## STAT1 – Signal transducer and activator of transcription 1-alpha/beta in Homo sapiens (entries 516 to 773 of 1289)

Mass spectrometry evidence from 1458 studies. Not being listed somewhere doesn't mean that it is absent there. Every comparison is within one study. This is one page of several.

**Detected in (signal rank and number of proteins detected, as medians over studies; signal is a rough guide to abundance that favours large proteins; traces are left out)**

- Jurkat cells — no. 1200 of 5900 (18 studies, middle half 1100 to 1500)
- mammary xenograft tumor (Homo sapiens with Mus musculus) — no. 1400 of 8100 (1 study)
- KM12C cells — no. 1300 of 6800 (1 study)
- mitral valve — no. 870 of 3000 (1 study)
- Kasumi-1 cells — no. 1100 of 5000 (2 studies, 780 to 1500)
- NT2 cells — no. 1300 of 6100 (2 studies, 1100 to 1400)
- UPMM3 cells — no. 910 of 3200 (1 study)
- SCaBER cells — no. 1200 of 5400 (1 study)
- SW620 cells — no. 1300 of 6500 (5 studies, 860 to 1700)
- SK-MEL-239 cells — no. 1100 of 4700 (1 study)
- colon — no. 1100 of 4400 (7 studies, 240 to 2000)
- colorectal cancer organoids — no. 1300 of 6200 (3 studies, 1000 to 1700)
- carotid atherosclerotic plaque — no. 900 of 3000 (2 studies, 640 to 1200)
- nasal epithelium ALI culture — no. 1100 of 4300 (1 study)
- pancreatic β-like cell spheroids — no. 810 of 2400 (1 study)
- trigeminal ganglion — no. 800 of 2300 (1 study)
- proximal colon — no. 660 of 1600 (1 study)
- SH-SY5Y cells — no. 1400 of 7300 (14 studies, middle half 980 to 1800)
- SQ20B cells — no. 950 of 3200 (1 study)
- keratinocytes — no. 1100 of 4100 (6 studies, 350 to 1400)
- SEM cells — no. 1500 of 8100 (1 study)
- MO3.13 cells — no. 750 of 2000 (3 studies, 660 to 940)
- endometrium — no. 1100 of 4000 (1 study)
- HPB-ALL cells — no. 960 of 3200 (1 study)
- iPSC-derived neural stem cells (Homo sapiens with Zika virus) — no. 650 of 1500 (1 study)
- differentiated neurons — no. 960 of 3200 (1 study)
- iPSC-derived neural stem cells — no. 660 of 1500 (1 study)
- colon mucosa — no. 1000 of 3700 (4 studies, 680 to 1100)
- 293T cells — no. 1300 of 5400 (2 studies, 1100 to 1400)
- mature monocyte-derived dendritic cells (Homo sapiens with human herpesvirus 2) — no. 1100 of 3800 (1 study)
- NIH:OVCAR-3 cells — no. 1200 of 4900 (1 study)
- 2102Ep cells — no. 980 of 3200 (1 study)
- skin — no. 1000 of 3400 (10 studies, middle half 620 to 1100)
- cartilage chondrocytes — no. 970 of 3100 (1 study)
- OVCAR-8 cells — no. 1400 of 6000 (3 studies, 970 to 1900)
- OE19 cells — no. 990 of 3200 (1 study)
- ReN-derived astrocytes — no. 840 of 2300 (1 study)
- A375R cells — no. 1300 of 5600 (1 study)
- Flp-In T-REx 293 cells — no. 1600 of 8300 (1 study)
- N/TERT-1 keratinocytes — no. 1500 of 6900 (1 study)
- pluripotent stem cells — no. 1300 of 5600 (1 study)
- peripheral blood AML blasts — no. 1300 of 5500 (1 study)
- sperm — no. 1100 of 4000 (7 studies, 300 to 1800)
- PANC-1 and stellate cell co-culture — no. 830 of 2200 (1 study)
- coronary artery endothelial cells — no. 1100 of 3900 (4 studies, 600 to 2400)
- RKO cells — no. 1300 of 5200 (9 studies, middle half 1200 to 1400)
- OCI cells — no. 950 of 2900 (1 study)
- SW48 cells — no. 1000 of 3400 (1 study)
- medulloblastoma tumor — no. 1600 of 8300 (1 study)
- craniopharyngioma — no. 1100 of 3600 (1 study)
- epithelial cells — no. 950 of 2900 (1 study)
- pancreatic neuroendocrine neoplasm — no. 1500 of 7000 (1 study)
- LN-229 cells — no. 960 of 2900 (1 study)
- skin tumor — no. 1400 of 6500 (1 study)
- RPE1 cells — no. 990 of 3000 (5 studies, 490 to 1700)
- kidney tubules — no. 1300 of 5000 (1 study)
- lung endothelial cells — no. 1700 of 8500 (1 study)
- sonicate fluid — no. 940 of 2700 (1 study)
- A431/CCKBR cells — no. 1100 of 3500 (1 study)
- CuFi-5 cells — no. 1100 of 3700 (1 study)
- monocyte-derived mature dendritic cells — no. 1100 of 3900 (1 study)
- aortic smooth muscle cells — no. 1300 of 5300 (1 study)
- RT-112 cells — no. 930 of 2600 (2 studies, 430 to 1400)
- blood neutrophils — no. 1100 of 3900 (8 studies, middle half 930 to 1300)
- BxPC-3 cells — no. 1100 of 3300 (3 studies, 710 to 1100)
- monocyte-derived mature dendritic cells (Homo sapiens with Human alphaherpesvirus 1) — no. 1100 of 3900 (1 study)
- triple-negative breast cancer cells — no. 880 of 2300 (1 study)
- UPMM2 cells — no. 1000 of 3000 (1 study)
- QH cells — no. 1100 of 3500 (1 study)
- WPMY-1 cells — no. 1000 of 3100 (1 study)
- CHLA-266 cells — no. 980 of 2700 (1 study)
- monocyte-derived mature dendritic cells (Homo sapiens with Human alphaherpesvirus 2) — no. 1200 of 3900 (1 study)
- hepatic progenitor cells — no. 1100 of 3400 (1 study)
- epidermal keratinocytes — no. 1000 of 2900 (3 studies, 520 to 1700)
- MelJuSo cells — no. 1300 of 5000 (2 studies, 1200 to 1400)
- bronchial epithelial cells — no. 1100 of 3700 (3 studies, 1000 to 1700)
- Capan-2 cells — no. 920 of 2400 (3 studies, 620 to 930)
- AMO-1 cells — no. 1400 of 5300 (1 study)
- naive pluripotent stem cells — no. 1200 of 4300 (1 study)
- visceral adipose tissue — no. 910 of 2400 (2 studies, 830 to 990)
- cerebral organoids — no. 1500 of 6500 (6 studies, 730 to 3200)
- neural stem cells — no. 1700 of 8400 (2 studies, 1700 to 1800)
- peripheral blood leukocytes — no. 1200 of 4100 (1 study)
- blood platelets — no. 1100 of 3200 (3 studies, 730 to 1200)
- nasal secretions — no. 700 of 1400 (1 study)
- CFPAC-1 cells — no. 880 of 2200 (2 studies, 830 to 930)
- 143B cells — no. 1300 of 4500 (1 study)
- B cells — no. 1000 of 2900 (3 studies, 210 to 1600)
- mature monocyte-derived dendritic cells — no. 1200 of 3800 (1 study)
- sputum — no. 900 of 2200 (2 studies, 770 to 1000)
- acute myeloid leukemia cells — no. 1200 of 4300 (1 study)
- colon organoids — no. 1100 of 3300 (3 studies, 620 to 1400)
- iPSC-derived neuronal cells — no. 1700 of 7600 (1 study)
- brain — no. 1300 of 4500 (4 studies, 970 to 2100)
- subcutaneous adipose tissue — no. 1200 of 3900 (3 studies, 900 to 2500)
- OVCAR-3 cells — no. 1800 of 8700 (2 studies, 1500 to 2000)
- RS4;11 cells — no. 1500 of 5800 (1 study)
- iPSC-derived midbrain progenitor cells — no. 1600 of 6700 (1 study)
- proximal tubular epithelial cells — no. 1500 of 6400 (1 study)
- Flp-In 293 cells — no. 1700 of 7700 (1 study)
- SUP-T1 cells — no. 1100 of 3100 (1 study)
- bone marrow — no. 1200 of 3800 (2 studies, 1100 to 1400)
- lymph node — no. 870 of 2000 (1 study)
- colon goblet cells — no. 1600 of 6800 (1 study)
- white matter — no. 1200 of 3600 (3 studies, 1200 to 1400)
- cardiac organoids — no. 1400 of 5200 (2 studies, 1200 to 1600)
- neuroblastoma cells — no. 1200 of 3800 (1 study)
- hepatocyte-like cells — no. 1100 of 3300 (1 study)
- intestinal epithelial cell monolayers — no. 1500 of 5500 (1 study)
- SK-N-BE(2)-C cells — no. 1400 of 4700 (1 study)
- HFF cells infected with parasites (Toxoplasma gondii with Homo sapiens) — no. 1300 of 4000 (1 study)
- LNCaP cells — no. 1600 of 6000 (7 studies, 750 to 2600)
- K562 cells — no. 1500 of 5900 (24 studies, middle half 1100 to 1800)
- thoracic aorta — no. 1700 of 6800 (1 study)
- heart left ventricle — no. 1300 of 4300 (4 studies, 430 to 1600)
- HMC3 cells — no. 1800 of 8100 (2 studies, 550 to 3100)
- SK-N-SH cells — no. 1200 of 3300 (1 study)
- enteroids — no. 1600 of 6300 (1 study)
- leukemic stem/progenitor cells — no. 1800 of 7800 (1 study)
- T24 cells — no. 1300 of 4400 (4 studies, 400 to 1600)
- mature monocyte-derived dendritic cells (Homo sapiens with human herpesvirus 1) — no. 1200 of 3800 (1 study)
- platelets — no. 1200 of 3300 (6 studies, 610 to 1300)
- CD34+ bone marrow cells — no. 1300 of 4100 (1 study)
- OCI-AML2 cells — no. 1400 of 4400 (2 studies, 800 to 1900)
- soleus muscle — no. 1400 of 4700 (2 studies, 760 to 2000)
- iPSC-derived cardiomyocyte differentiation culture — no. 1300 of 4400 (1 study)
- HAP1 cells — no. 1700 of 7100 (10 studies, middle half 1500 to 2000)
- iris — no. 1100 of 2800 (1 study)
- bone marrow leukemic blasts — no. 960 of 2200 (1 study)
- iPS cells — no. 1300 of 3800 (4 studies, 970 to 1500)
- KYSE-270 cells — no. 1900 of 8300 (1 study)
- IGROV1 cells — no. 1500 of 5200 (1 study)
- stratum corneum — no. 1200 of 3500 (1 study)
- HFE cells — no. 850 of 1700 (1 study)
- Expi293F cells — no. 1200 of 3400 (1 study)
- Huh-7 Lunet cells — no. 1100 of 2700 (1 study)
- lung microvascular endothelial cells — no. 1400 of 4600 (1 study)
- MCF10A cells — no. 1400 of 4500 (10 studies, middle half 1000 to 1700)
- HEK293T cells — no. 1500 of 5300 (41 studies, middle half 1300 to 2000)
- skull — no. 1400 of 4200 (2 studies, 1100 to 1600)
- HEK293 Flp-In cells — no. 2000 of 8400 (1 study)
- exocrine pancreas — no. 1600 of 5800 (2 studies, 1400 to 1800)
- ChiPS4 cells — no. 1300 of 3900 (1 study)
- neuroepithelial stem cells — no. 1200 of 3200 (1 study)
- high-grade glioma — no. 1300 of 3500 (2 studies, 940 to 1600)
- ME-1 cells — no. 1600 of 5800 (1 study)
- HEK293A cells — no. 1400 of 4400 (1 study)
- neural progenitor cells — no. 1600 of 5700 (3 studies, 1100 to 2100)
- infrarenal aorta — no. 1000 of 2300 (1 study)
- HEK293 cells — no. 1700 of 6000 (45 studies, middle half 1300 to 2300)
- Ramos cells — no. 1600 of 5500 (4 studies, 1200 to 1700)
- hESC-derived organoids — no. 1900 of 7200 (1 study)
- hippocampus — no. 1400 of 4100 (4 studies, 1300 to 1800)
- right atrium — no. 1600 of 5200 (2 studies, 1200 to 2000)
- cardiac microtissue — no. 1300 of 3300 (1 study)
- NBL-S cells — no. 1400 of 3900 (1 study)
- induced hepatocytes — no. 1700 of 5900 (1 study)
- 22Rv1 cells — no. 1600 of 5100 (6 studies, 1200 to 2400)
- LN-18 cells — no. 1100 of 2300 (1 study)
- CA1 region of hippocampus — no. 1600 of 5300 (1 study)
- RH36 cells — no. 1500 of 4300 (1 study)
- LGG275 astrocytoma cells — no. 1600 of 5300 (1 study)
- colorectal adenoma — no. 1600 of 5200 (2 studies, 1500 to 1700)
- iPSC-derived cardioids — no. 1500 of 4600 (1 study)
- cortical organoids — no. 1600 of 4900 (4 studies, 360 to 2000)
- kidney organoids — no. 1400 of 3800 (2 studies, 940 to 1900)
- duodenum — no. 880 of 1500 (1 study)
- MKN45 cells — no. 1100 of 2400 (1 study)
- KM12 cells — no. 1700 of 5500 (2 studies, 900 to 2500)
- OMM2.5 cells — no. 1300 of 3400 (1 study)
- iPSC-derived neural cells — no. 2100 of 8300 (1 study)
- hepatocytes — no. 1400 of 3500 (7 studies, 1000 to 2000)
- interventricular septum — no. 1700 of 5400 (1 study)
- ovary — no. 1400 of 3600 (2 studies)
- jejunal mucosa — no. 1900 of 6400 (1 study)
- AML blasts — no. 1800 of 5800 (2 studies, 1000 to 2500)
- entorhinal cortex — no. 1600 of 4800 (1 study)
- dermal interstitial fluid — no. 830 of 1300 (1 study)
- induced neurons — no. 2000 of 7600 (3 studies, 2000 to 4800)
- hepatocyte spheroids — no. 1300 of 3200 (3 studies, 1100 to 1500)
- HBLAK cells — no. 1200 of 2400 (1 study)
- intervertebral disc — no. 880 of 1400 (1 study)
- Huh7 xenograft tumor (Homo sapiens with Mus musculus) — no. 1600 of 4400 (1 study)
- NLF cells — no. 1400 of 3600 (1 study)
- SUIT-2 cells — no. 1100 of 2300 (2 studies, 980 to 1300)
- MM.1S cells — no. 1800 of 5900 (7 studies, 810 to 2400)
- telencephalic organoids — no. 1800 of 5900 (1 study)
- rectal cancer — no. 1500 of 4000 (1 study)
- transplanted colon organoids — no. 1600 of 4700 (1 study)
- lung adenocarcinoma cells — no. 2000 of 7100 (2 studies, 310 to 3700)
- adrenal medulla — no. 1200 of 2400 (1 study)
- 92-1 cells — no. 1300 of 2900 (1 study)
- SK-N-BE(2) cells (Homo sapiens with Human alphaherpesvirus 3) — no. 1800 of 5600 (1 study)
- temporal cortex — no. 1700 of 4800 (2 studies, 1400 to 1900)
- pancreatic islets — no. 1700 of 4700 (3 studies, 1100 to 1700)
- neutrophils — no. 1300 of 3100 (4 studies, 990 to 1500)
- prostate — no. 1200 of 2500 (3 studies, 650 to 1700)
- left atrium — no. 1800 of 5300 (1 study)
- epidermis — no. 1200 of 2200 (2 studies, 720 to 1600)
- skin mast cells — no. 1300 of 2900 (1 study)
- pancreas — no. 1700 of 4500 (5 studies, 1400 to 1800)
- jejunal enterocytes — no. 1900 of 6200 (1 study)
- SK-N-BE(2) cells — no. 2000 of 6600 (2 studies, 1900 to 2000)
- PEO1 cells — no. 2000 of 6300 (1 study)
- SUIT-2.028 cells — no. 1000 of 1700 (1 study)
- AGS cells — no. 1800 of 5200 (2 studies, 1600 to 2000)
- OV231 cells — no. 2100 of 7200 (1 study)
- intestinal organoid monolayers (Homo sapiens with microbial community) — no. 2000 of 6300 (1 study)
- breast cell lines — no. 1200 of 2300 (1 study)
- prostate tumor orthograft (Homo sapiens with Mus musculus) — no. 1400 of 3000 (1 study)
- intestine — no. 1300 of 2600 (1 study)
- neural stem cell spheroids — no. 1300 of 2600 (1 study)
- HCT-15 cells — no. 1900 of 5900 (2 studies, 1000 to 2900)
- sensorimotor cortex — no. 1400 of 3200 (1 study)
- middle temporal gyrus — no. 1400 of 3200 (1 study)
- iPSC-derived podocytes — no. 1500 of 3400 (1 study)
- Huh7 cells (Homo sapiens with Poliovirus) — no. 1100 of 1800 (1 study)
- MD55A3 cells — no. 2200 of 7700 (1 study)
- Huh7 cells (Homo sapiens with Zika virus) — no. 1100 of 1800 (1 study)
- colon cancer cells — no. 2000 of 6100 (1 study)
- dermis — no. 1300 of 2500 (2 studies, 1200 to 1400)
- left ventricle — no. 1800 of 5000 (5 studies, 1000 to 2000)
- premotor cortex — no. 1600 of 3700 (1 study)
- cerebral cortex — no. 1900 of 5500 (5 studies, 1100 to 3000)
- dentate gyrus — no. 1900 of 4900 (1 study)
- H460 cells — no. 1800 of 4800 (2 studies, 1800 to 1900)
- HEK293T cells (Homo sapiens with Severe acute respiratory syndrome coronavirus 2) — no. 1900 of 5200 (1 study)
- WaGa cells (Homo sapiens with Merkel cell polyomavirus) — no. 1700 of 4200 (1 study)
- choroid plexus organoids — no. 2100 of 6300 (1 study)
- ascending colon — no. 1300 of 2300 (1 study)
- SU-DIPGXIII cells — no. 1400 of 2600 (1 study)
- T-REx-293 cells — no. 2300 of 7100 (2 studies, 1700 to 2900)
- HD-MB03 cells — no. 1800 of 4300 (2 studies, 560 to 3000)
- H1975 cells — no. 1500 of 3000 (1 study)
- MKN cells — no. 1300 of 2200 (1 study)
- HMEC-1 cells — no. 1600 of 3300 (1 study)
- meninges — no. 1500 of 3100 (1 study)
- femoral artery — no. 1700 of 3600 (1 study)
- HepaRG cells — no. 1300 of 2200 (3 studies, 1300 to 1400)
- substantia nigra — no. 2000 of 5000 (2 studies, 1300 to 2600)
- meningioma — no. 1300 of 2100 (1 study)
- trophectoderm-like cells — no. 2600 of 8600 (1 study)
- MDA-MB-435 cells — no. 1300 of 2000 (1 study)
- parietal cortex — no. 1700 of 3700 (1 study)
- Huh7 cells (Homo sapiens with Dengue virus) — no. 1200 of 1800 (1 study)
- QBI-293 cells — no. 2400 of 7000 (1 study)
- mural thrombus — no. 1200 of 1700 (1 study)
- jejunal enteroids — no. 2400 of 6700 (1 study)
- KM12SM cells — no. 2400 of 6700 (1 study)
- EBC-1 cells — no. 2400 of 7100 (1 study)
- VL-17A cells — no. 2300 of 6100 (1 study)
- HSC-6 cells — no. 1700 of 3200 (1 study)
- SK-BR-3 cells — no. 2200 of 5600 (3 studies, 850 to 2300)
- intracellular in epithelial cells (Pseudomonas aeruginosa with Homo sapiens) — no. 1900 of 4200 (1 study)
- WM-266-4 cells — no. 1500 of 2500 (1 study)
- perirhinal cortex — no. 2100 of 4900 (1 study)
- adipose tissue mast cells — no. 1600 of 3000 (1 study)
- MAST109 cells — no. 2800 of 8700 (1 study)